MGDG 18:2_18:3

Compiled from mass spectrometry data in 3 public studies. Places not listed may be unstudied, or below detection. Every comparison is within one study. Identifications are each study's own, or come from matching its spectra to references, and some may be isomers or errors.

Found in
aerial parts (Arabidopsis thaliana): 1 study
shoot (Arabidopsis thaliana): 1 study
fruit (Fragaria x ananassa): 1 study
leaf (Lactuca sativa): 1 study
feces (Mus musculus): 1 study
leaf (Ocimum basilicum): 1 study
aerial parts (Oryza sativa): 1 study
aerial parts (Solanum melongena): 1 study

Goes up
upper-ground parts of 17-day-old Arabidopsis thaliana Col-0 plants grown on agar plates | heat stress (38 °C, 1 day) vs control (22 °C) | 2.7-fold (n=3)